Title: Arabidopsis thaliana SBT1.5 (Subtilisin-like protease SBT1.5)

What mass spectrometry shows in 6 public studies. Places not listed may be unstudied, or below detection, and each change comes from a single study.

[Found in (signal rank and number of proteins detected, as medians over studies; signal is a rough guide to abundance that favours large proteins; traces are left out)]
* whole plant — rank 4000 of 6500 (3 studies, 1800 to 5600)
* seedling — rank 4200 of 6100 (3 studies, 2500 to 4400)

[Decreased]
* carbon starvation vs control with carbon, in atg5 knockout [Arabidopsis thaliana plants]: 39-fold (n=4)